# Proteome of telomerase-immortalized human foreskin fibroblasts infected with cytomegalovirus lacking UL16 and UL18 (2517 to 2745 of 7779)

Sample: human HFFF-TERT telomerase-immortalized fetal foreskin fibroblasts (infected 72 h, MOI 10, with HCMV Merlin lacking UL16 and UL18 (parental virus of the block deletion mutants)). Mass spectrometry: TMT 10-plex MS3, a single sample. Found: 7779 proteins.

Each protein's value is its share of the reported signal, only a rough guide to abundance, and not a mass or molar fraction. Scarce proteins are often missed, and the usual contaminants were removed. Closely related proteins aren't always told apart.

| rank | gene | protein | organism | amount (ppm) |
| --- | --- | --- | --- | --- |
| 2517 | RPL38 | Large ribosomal subunit protein eL38 | Homo sapiens | 100 |
| 2518 | FAU | Ubiquitin-like FUBI-ribosomal protein eS30 fusion protein | Homo sapiens | 100 |
| 2519 | TDRD3 | Tudor domain-containing protein 3 | Homo sapiens | 100 |
| 2520 | ORC3 | Origin recognition complex subunit 3 | Homo sapiens | 100 |
| 2521 | TUBA4A | Tubulin alpha-4A chain | Homo sapiens | 100 |
| 2522 | QTRT1 | Queuine tRNA-ribosyltransferase catalytic subunit 1 | Homo sapiens | 100 |
| 2523 | WDFY3 | WD repeat and FYVE domain-containing protein 3 | Homo sapiens | 100 |
| 2524 | DCTD | Deoxycytidylate deaminase | Homo sapiens | 100 |
| 2525 | TMTC3 | Protein O-mannosyl-transferase TMTC3 | Homo sapiens | 100 |
| 2526 | USP4 | Ubiquitin carboxyl-terminal hydrolase 4 | Homo sapiens | 100 |
| 2527 | DCTN6 | Dynactin subunit 6 | Homo sapiens | 100 |
| 2528 | COG6 | Conserved oligomeric Golgi complex subunit 6 | Homo sapiens | 100 |
| 2529 | MRPL22 | Large ribosomal subunit protein uL22m | Homo sapiens | 100 |
| 2530 | WIZ | Protein Wiz | Homo sapiens | 100 |
| 2531 | SPTBN4 | Spectrin beta chain, non-erythrocytic 4 | Homo sapiens | 100 |
| 2532 | CDH2 | Cadherin-2 | Homo sapiens | 100 |
| 2533 | RPTOR | Regulatory-associated protein of mTOR | Homo sapiens | 100 |
| 2534 | METAP1 | Methionine aminopeptidase 1 | Homo sapiens | 100 |
| 2535 | TARS2 | Threonine--tRNA ligase, mitochondrial | Homo sapiens | 100 |
| 2536 | PUM2 | Pumilio homolog 2 | Homo sapiens | 100 |
| 2537 | ARL8B | ADP-ribosylation factor-like protein 8B | Homo sapiens | 100 |
| 2538 | LIG4 | DNA ligase 4 | Homo sapiens | 100 |
| 2539 | EIF1B | Eukaryotic translation initiation factor 1b | Homo sapiens | 100 |
| 2540 | NKTR | NK-tumor recognition protein | Homo sapiens | 100 |
| 2541 | TXNDC9 | Thioredoxin domain-containing protein 9 | Homo sapiens | 100 |
| 2542 | MAP2K1 | Dual specificity mitogen-activated protein kinase kinase 1 | Homo sapiens | 100 |
| 2543 | NTAN1 | Protein N-terminal asparagine amidohydrolase | Homo sapiens | 100 |
| 2544 | MICAL1 | [F-actin]-monooxygenase MICAL1 | Homo sapiens | 100 |
| 2545 | RHOG | Rho-related GTP-binding protein RhoG | Homo sapiens | 100 |
| 2546 | TTC4 | Tetratricopeptide repeat protein 4 | Homo sapiens | 100 |
| 2547 | SH3PXD2A | SH3 and PX domain-containing protein 2A | Homo sapiens | 100 |
| 2548 | IFRD1 | Interferon-related developmental regulator 1 | Homo sapiens | 100 |
| 2549 | SETDB1 | Histone-lysine N-methyltransferase SETDB1 | Homo sapiens | 100 |
| 2550 | TLE4 | Transducin-like enhancer protein 4 | Homo sapiens | 100 |
| 2551 | KNTC1 | Kinetochore-associated protein 1 | Homo sapiens | 100 |
| 2552 | HNRNPA0 | Heterogeneous nuclear ribonucleoprotein A0 | Homo sapiens | 100 |
| 2553 | AKAP8 | A-kinase anchor protein 8 | Homo sapiens | 100 |
| 2554 | STX3 | Syntaxin-3 | Homo sapiens | 100 |
| 2555 | POLDIP2 | Polymerase delta-interacting protein 2 | Homo sapiens | 100 |
| 2556 | GALNT7 | N-acetylgalactosaminyltransferase 7 | Homo sapiens | 100 |
| 2557 | GNPDA2 | Glucosamine-6-phosphate deaminase 2 | Homo sapiens | 100 |
| 2558 | FAHD2B | Oxaloacetate tautomerase FAHD2B, mitochondrial | Homo sapiens | 100 |
| 2559 | DDX54 | ATP-dependent RNA helicase DDX54 | Homo sapiens | 100 |
| 2560 | NUP85 | Nuclear pore complex protein Nup85 | Homo sapiens | 100 |
| 2561 | ACTR10 | Actin-related protein 10 | Homo sapiens | 100 |
| 2562 | PRKG1 | cGMP-dependent protein kinase 1 | Homo sapiens | 100 |
| 2563 | LSM14A | Protein LSM14 homolog A | Homo sapiens | 100 |
| 2564 | AIDA | Axin interactor, dorsalization-associated protein | Homo sapiens | 100 |
| 2565 | DENND4A | C-myc promoter-binding protein | Homo sapiens | 100 |
| 2566 | RRP15 | RRP15-like protein | Homo sapiens | 100 |
| 2567 | NDUFS8 | NADH dehydrogenase [ubiquinone] iron-sulfur protein 8, mitochondrial | Homo sapiens | 100 |
| 2568 | OPLAH | 5-oxoprolinase | Homo sapiens | 100 |
| 2569 | HMBS | Porphobilinogen deaminase | Homo sapiens | 100 |
| 2570 | TRIM56 | E3 ubiquitin-protein ligase TRIM56 | Homo sapiens | 100 |
| 2571 | NCOA7 | Nuclear receptor coactivator 7 | Homo sapiens | 100 |
| 2572 | ZNRD2 | Protein ZNRD2 | Homo sapiens | 100 |
| 2573 | NT5C3A | Cytosolic 5'-nucleotidase 3A | Homo sapiens | 100 |
| 2574 | TMEM43 | Transmembrane protein 43 | Homo sapiens | 100 |
| 2575 | PAPOLA | Poly(A) polymerase alpha | Homo sapiens | 100 |
| 2576 | RMDN3 | Regulator of microtubule dynamics protein 3 | Homo sapiens | 100 |
| 2577 | CAMK1D | Calcium/calmodulin-dependent protein kinase type 1D | Homo sapiens | 100 |
| 2578 | GMPPB | Mannose-1-phosphate guanylyltransferase catalytic subunit beta | Homo sapiens | 100 |
| 2579 | DDRGK1 | DDRGK domain-containing protein 1 | Homo sapiens | 100 |
| 2580 | ANKMY2 | Ankyrin repeat and MYND domain-containing protein 2 | Homo sapiens | 100 |
| 2581 | IGBP1 | Immunoglobulin-binding protein 1 | Homo sapiens | 100 |
| 2582 | IST1 | IST1 homolog | Homo sapiens | 100 |
| 2583 | TOM1L2 | TOM1-like protein 2 | Homo sapiens | 99 |
| 2584 | DDX56 | Probable ATP-dependent RNA helicase DDX56 | Homo sapiens | 99 |
| 2585 | RPS6KA2 | Ribosomal protein S6 kinase alpha-2 | Homo sapiens | 99 |
| 2586 | MOV10 | Helicase MOV-10 | Homo sapiens | 99 |
| 2587 | UL102 | DNA helicase/primase complex-associated protein | Human cytomegalovirus | 99 |
| 2588 | EIF4ENIF1 | Eukaryotic translation initiation factor 4E transporter | Homo sapiens | 99 |
| 2589 | PHIP | PH-interacting protein | Homo sapiens | 99 |
| 2590 | EML1 | Echinoderm microtubule-associated protein-like 1 | Homo sapiens | 99 |
| 2591 | ZMYM2 | Zinc finger MYM-type protein 2 | Homo sapiens | 99 |
| 2592 | CTDP1 | RNA polymerase II subunit A C-terminal domain phosphatase | Homo sapiens | 99 |
| 2593 | PARD3 | Partitioning defective 3 homolog | Homo sapiens | 99 |
| 2594 | MRPL45 | Large ribosomal subunit protein mL45 | Homo sapiens | 99 |
| 2595 | TUBA3E | Tubulin alpha-3E chain | Homo sapiens | 99 |
| 2596 | HSPBP1 | Hsp70-binding protein 1 | Homo sapiens | 99 |
| 2597 | TMOD2 | Tropomodulin-2 | Homo sapiens | 99 |
| 2598 | FNBP1 | Formin-binding protein 1 | Homo sapiens | 99 |
| 2599 | STRBP | Spermatid perinuclear RNA-binding protein | Homo sapiens | 99 |
| 2600 | CSRP2 | Cysteine and glycine-rich protein 2 | Homo sapiens | 99 |
| 2601 | ZNF330 | Zinc finger protein 330 | Homo sapiens | 99 |
| 2602 | KIFC1 | Kinesin-like protein KIFC1 | Homo sapiens | 99 |
| 2603 | EP300 | Histone acetyltransferase p300 | Homo sapiens | 99 |
| 2604 | UL15A | Uncharacterized protein UL15A | Human cytomegalovirus | 99 |
| 2605 | LBR | Delta(14)-sterol reductase LBR | Homo sapiens | 99 |
| 2606 | NUP58 | Nucleoporin p58/p45 | Homo sapiens | 99 |
| 2607 | KDM3B | Lysine-specific demethylase 3B | Homo sapiens | 99 |
| 2608 | MRPS7 | Small ribosomal subunit protein uS7m | Homo sapiens | 99 |
| 2609 | ZNF207 | BUB3-interacting and GLEBS motif-containing protein ZNF207 | Homo sapiens | 98 |
| 2610 | BABAM1 | BRISC and BRCA1-A complex member 1 | Homo sapiens | 98 |
| 2611 | AP3M1 | AP-3 complex subunit mu-1 | Homo sapiens | 98 |
| 2612 | TMOD1 | Tropomodulin-1 | Homo sapiens | 98 |
| 2613 | CIT | Citron Rho-interacting kinase | Homo sapiens | 98 |
| 2614 | NFKB2 | Nuclear factor NF-kappa-B p100 subunit | Homo sapiens | 98 |
| 2615 | TERF2 | Telomeric repeat-binding factor 2 | Homo sapiens | 98 |
| 2616 | MRPS15 | Small ribosomal subunit protein uS15m | Homo sapiens | 98 |
| 2617 | VPS13D | Intermembrane lipid transfer protein VPS13D | Homo sapiens | 98 |
| 2618 | PEA15 | Astrocytic phosphoprotein PEA-15 | Homo sapiens | 98 |
| 2619 | COA7 | Cytochrome c oxidase assembly factor 7 | Homo sapiens | 98 |
| 2620 | COL18A1 | Collagen alpha-1(XVIII) chain | Homo sapiens | 98 |
| 2621 | ENOPH1 | Enolase-phosphatase E1 | Homo sapiens | 98 |
| 2622 | ARF6 | ADP-ribosylation factor 6 | Homo sapiens | 98 |
| 2623 | FAM136A | Protein FAM136A | Homo sapiens | 98 |
| 2624 | UTP11 | Probable U3 small nucleolar RNA-associated protein 11 | Homo sapiens | 98 |
| 2625 | THOC3 | THO complex subunit 3 | Homo sapiens | 98 |
| 2626 | ATP12A | Potassium-transporting ATPase alpha chain 2 | Homo sapiens | 98 |
| 2627 | TOLLIP | Toll-interacting protein | Homo sapiens | 98 |
| 2628 | RPS27A | Ubiquitin-ribosomal protein eS31 fusion protein | Homo sapiens | 98 |
| 2629 | CRYZL1 | Quinone oxidoreductase-like protein 1 | Homo sapiens | 98 |
| 2630 | ACTL6A | Actin-like protein 6A | Homo sapiens | 98 |
| 2631 | PPCS | Phosphopantothenate--cysteine ligase | Homo sapiens | 98 |
| 2632 | CCNT1 | Cyclin-T1 | Homo sapiens | 98 |
| 2633 | VRK2 | Serine/threonine-protein kinase VRK2 | Homo sapiens | 98 |
| 2634 | FMNL3 | Formin-like protein 3 | Homo sapiens | 98 |
| 2635 | CBX5 | Chromobox protein homolog 5 | Homo sapiens | 97 |
| 2636 | RAB10 | Ras-related protein Rab-10 | Homo sapiens | 97 |
| 2637 | EP400 | E1A-binding protein p400 | Homo sapiens | 97 |
| 2638 | AP2S1 | AP-2 complex subunit sigma | Homo sapiens | 97 |
| 2639 | SCAF8 | SR-related and CTD-associated factor 8 | Homo sapiens | 97 |
| 2640 | RBPJ | Recombining binding protein suppressor of hairless | Homo sapiens | 97 |
| 2641 | ANP32A | Acidic leucine-rich nuclear phosphoprotein 32 family member A | Homo sapiens | 97 |
| 2642 | APIP | Methylthioribulose-1-phosphate dehydratase | Homo sapiens | 97 |
| 2643 | CAMSAP1 | Calmodulin-regulated spectrin-associated protein 1 | Homo sapiens | 97 |
| 2644 | GOSR2 | Golgi SNAP receptor complex member 2 | Homo sapiens | 97 |
| 2645 | CIRBP | Cold-inducible RNA-binding protein | Homo sapiens | 97 |
| 2646 | NXN | Nucleoredoxin | Homo sapiens | 97 |
| 2647 | RPRD1B | Regulation of nuclear pre-mRNA domain-containing protein 1B | Homo sapiens | 97 |
| 2648 | MRPL1 | Large ribosomal subunit protein uL1m | Homo sapiens | 97 |
| 2649 | FDPS | Farnesyl pyrophosphate synthase | Homo sapiens | 97 |
| 2650 | TTC17 | Tetratricopeptide repeat protein 17 | Homo sapiens | 97 |
| 2651 | LEMD2 | LEM domain-containing protein 2 | Homo sapiens | 97 |
| 2652 | CDK13 | Cyclin-dependent kinase 13 | Homo sapiens | 97 |
| 2653 | PEAK1 | Inactive tyrosine-protein kinase PEAK1 | Homo sapiens | 97 |
| 2654 | COMMD9 | COMM domain-containing protein 9 | Homo sapiens | 97 |
| 2655 | SARS2 | Serine--tRNA ligase, mitochondrial | Homo sapiens | 97 |
| 2656 | IWS1 | Protein IWS1 homolog | Homo sapiens | 97 |
| 2657 | NMT2 | Glycylpeptide N-tetradecanoyltransferase 2 | Homo sapiens | 97 |
| 2658 | SLC38A1 | Sodium-coupled neutral amino acid symporter 1 | Homo sapiens | 97 |
| 2659 | MAVS | Mitochondrial antiviral-signaling protein | Homo sapiens | 97 |
| 2660 | SLC39A14 | Metal cation symporter ZIP14 | Homo sapiens | 96 |
| 2661 | TPMT | Thiopurine S-methyltransferase | Homo sapiens | 96 |
| 2662 | NF2 | Merlin | Homo sapiens | 96 |
| 2663 | HEATR5A | HEAT repeat-containing protein 5A | Homo sapiens | 96 |
| 2664 | MCM3AP | Germinal-center associated nuclear protein | Homo sapiens | 96 |
| 2665 | PSMB4 | Proteasome subunit beta type-4 | Homo sapiens | 96 |
| 2666 | MED24 | Mediator of RNA polymerase II transcription subunit 24 | Homo sapiens | 96 |
| 2667 | IRGQ | Immunity-related GTPase family Q protein | Homo sapiens | 96 |
| 2668 | KIF1B | Kinesin-like protein KIF1B | Homo sapiens | 96 |
| 2669 | NENF | Neudesin | Homo sapiens | 96 |
| 2670 | PPP2CB | Serine/threonine-protein phosphatase 2A catalytic subunit beta isoform | Homo sapiens | 96 |
| 2671 | ALDH1A3 | Retinaldehyde dehydrogenase 3 | Homo sapiens | 96 |
| 2672 | MED14 | Mediator of RNA polymerase II transcription subunit 14 | Homo sapiens | 96 |
| 2673 | VPS52 | Vacuolar protein sorting-associated protein 52 homolog | Homo sapiens | 96 |
| 2674 | VPS50 | Syndetin | Homo sapiens | 96 |
| 2675 | STX12 | Syntaxin-12 | Homo sapiens | 96 |
| 2676 | ZNF280C | Zinc finger protein 280C | Homo sapiens | 96 |
| 2677 | KPNA6 | Importin subunit alpha-7 | Homo sapiens | 96 |
| 2678 | POLD1 | DNA polymerase delta catalytic subunit | Homo sapiens | 96 |
| 2679 | ACAT2 | Acetyl-CoA acetyltransferase, cytosolic | Homo sapiens | 96 |
| 2680 | ECHDC1 | Ethylmalonyl-CoA decarboxylase | Homo sapiens | 96 |
| 2681 | MPDZ | Multiple PDZ domain protein | Homo sapiens | 96 |
| 2682 | APAF1 | Apoptotic protease-activating factor 1 | Homo sapiens | 96 |
| 2683 | RAI1 | Retinoic acid-induced protein 1 | Homo sapiens | 96 |
| 2684 | ARMCX1 | Armadillo repeat-containing X-linked protein 1 | Homo sapiens | 96 |
| 2685 | MIDEAS | Mitotic deacetylase-associated SANT domain protein | Homo sapiens | 96 |
| 2686 | ATG16L1 | Autophagy-related protein 16-1 | Homo sapiens | 96 |
| 2687 | MRPS17 | Small ribosomal subunit protein uS17m | Homo sapiens | 96 |
| 2688 | CDK12 | Cyclin-dependent kinase 12 | Homo sapiens | 96 |
| 2689 | TOR1B | Torsin-1B | Homo sapiens | 95 |
| 2690 | EHHADH | Peroxisomal bifunctional enzyme | Homo sapiens | 95 |
| 2691 | MX1 | Interferon-induced GTP-binding protein Mx1 | Homo sapiens | 95 |
| 2692 | MVB12A | Multivesicular body subunit 12A | Homo sapiens | 95 |
| 2693 | POM121 | Nuclear envelope pore membrane protein POM 121 | Homo sapiens | 95 |
| 2694 | SQSTM1 | Sequestosome-1 | Homo sapiens | 95 |
| 2695 | MORC3 | MORC family CW-type zinc finger protein 3 | Homo sapiens | 95 |
| 2696 | PREB | Guanine nucleotide-exchange factor SEC12 | Homo sapiens | 95 |
| 2697 | UBR7 | Putative E3 ubiquitin-protein ligase UBR7 | Homo sapiens | 95 |
| 2698 | PBK | Lymphokine-activated killer T-cell-originated protein kinase | Homo sapiens | 95 |
| 2699 | FKBP11 | Peptidyl-prolyl cis-trans isomerase FKBP11 | Homo sapiens | 95 |
| 2700 | RFTN1 | Raftlin | Homo sapiens | 95 |
| 2701 | GCFC2 | Intron Large complex component GCFC2 | Homo sapiens | 95 |
| 2702 | PYM1 | Partner of Y14 and mago | Homo sapiens | 95 |
| 2703 | SNRPB2 | U2 small nuclear ribonucleoprotein B'' | Homo sapiens | 95 |
| 2704 | TM9SF4 | Transmembrane 9 superfamily member 4 | Homo sapiens | 95 |
| 2705 | NDRG3 | Protein NDRG3 | Homo sapiens | 95 |
| 2706 | RFC5 | Replication factor C subunit 5 | Homo sapiens | 95 |
| 2707 | SLU7 | Pre-mRNA-splicing factor SLU7 | Homo sapiens | 95 |
| 2708 | TBC1D2 | TBC1 domain family member 2A | Homo sapiens | 95 |
| 2709 | TRIM36 | E3 ubiquitin-protein ligase TRIM36 | Homo sapiens | 95 |
| 2710 | MAPRE3 | Microtubule-associated protein RP/EB family member 3 | Homo sapiens | 95 |
| 2711 | FLI1 | Friend leukemia integration 1 transcription factor | Homo sapiens | 94 |
| 2712 | UL24 | Tegument protein UL24 | Human cytomegalovirus | 94 |
| 2713 | MRPL47 | Large ribosomal subunit protein uL29m | Homo sapiens | 94 |
| 2714 | UBE3C | Ubiquitin-protein ligase E3C | Homo sapiens | 94 |
| 2715 | PRKAB2 | 5'-AMP-activated protein kinase subunit beta-2 | Homo sapiens | 94 |
| 2716 | NDUFA5 | NADH dehydrogenase [ubiquinone] 1 alpha subcomplex subunit 5 | Homo sapiens | 94 |
| 2717 | CNOT3 | CCR4-NOT transcription complex subunit 3 | Homo sapiens | 94 |
| 2718 | MAP2K7 | Dual specificity mitogen-activated protein kinase kinase 7 | Homo sapiens | 94 |
| 2719 | OXA1L | Mitochondrial inner membrane protein OXA1L | Homo sapiens | 94 |
| 2720 | CCDC80 | Coiled-coil domain-containing protein 80 | Homo sapiens | 94 |
| 2721 | MACROH2A2 | Core histone macro-H2A.2 | Homo sapiens | 94 |
| 2722 | PAIP1 | Polyadenylate-binding protein-interacting protein 1 | Homo sapiens | 94 |
| 2723 | GNG12 | Guanine nucleotide-binding protein G(I)/G(S)/G(O) subunit gamma-12 | Homo sapiens | 94 |
| 2724 | OCIAD2 | OCIA domain-containing protein 2 | Homo sapiens | 94 |
| 2725 | FARP1 | FERM, ARHGEF and pleckstrin domain-containing protein 1 | Homo sapiens | 94 |
| 2726 | UTP25 | U3 small nucleolar RNA-associated protein 25 homolog | Homo sapiens | 94 |
| 2727 | TBC1D8B | TBC1 domain family member 8B | Homo sapiens | 94 |
| 2728 | TBC1D4 | TBC1 domain family member 4 | Homo sapiens | 94 |
| 2729 | WTAP | Pre-mRNA-splicing regulator WTAP | Homo sapiens | 94 |
| 2730 | HELZ | Probable helicase with zinc finger domain | Homo sapiens | 94 |
| 2731 | CARS2 | Probable cysteine--tRNA ligase, mitochondrial | Homo sapiens | 94 |
| 2732 | LACTB | Serine beta-lactamase-like protein LACTB, mitochondrial | Homo sapiens | 93 |
| 2733 | OAS3 | 2'-5'-oligoadenylate synthase 3 | Homo sapiens | 93 |
| 2734 | PPP1R12C | Protein phosphatase 1 regulatory subunit 12C | Homo sapiens | 93 |
| 2735 | AARSD1 | Alanyl-tRNA editing protein Aarsd1 | Homo sapiens | 93 |
| 2736 | LPCAT1 | Lysophosphatidylcholine acyltransferase 1 | Homo sapiens | 93 |
| 2737 | SDF4 | 45 kDa calcium-binding protein | Homo sapiens | 93 |
| 2738 | UBE2Q1 | Ubiquitin-conjugating enzyme E2 Q1 | Homo sapiens | 93 |
| 2739 | AKR7A2 | Aflatoxin B1 aldehyde reductase member 2 | Homo sapiens | 93 |
| 2740 | ERCC4 | DNA repair endonuclease XPF | Homo sapiens | 93 |
| 2741 | USP39 | Ubiquitin carboxyl-terminal hydrolase 39 | Homo sapiens | 93 |
| 2742 | ABCB7 | Iron-sulfur clusters transporter ABCB7, mitochondrial | Homo sapiens | 93 |
| 2743 | ARMC6 | Armadillo repeat-containing protein 6 | Homo sapiens | 93 |
| 2744 | PPP1R2 | Protein phosphatase inhibitor 2 | Homo sapiens | 93 |
| 2745 | BCAT1 | Branched-chain-amino-acid aminotransferase, cytosolic | Homo sapiens | 93 |